Title: Bacteroides thetaiotaomicron Histidinol-phosphate aminotransferase (hisC) [Q8ABA8]

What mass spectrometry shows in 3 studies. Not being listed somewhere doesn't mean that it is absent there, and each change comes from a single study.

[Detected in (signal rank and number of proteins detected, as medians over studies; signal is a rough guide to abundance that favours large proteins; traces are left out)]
cultured cells [#1400 of 2100 (2 studies, 1200 to 1500)]
cultured cells (Bacteroides thetaiotaomicron with Agathobacter rectalis) [#1400 of 2000 (1 study)]

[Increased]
egg-white protein vs glucose as sole carbon source, in Bacteroides thetaiotaomicron VPI-5482 cultures in minimal medium: 2.4x (n=3)
soy protein vs glucose as sole carbon source, in Bacteroides thetaiotaomicron VPI-5482 cultures in minimal medium: 2.2x (n=3)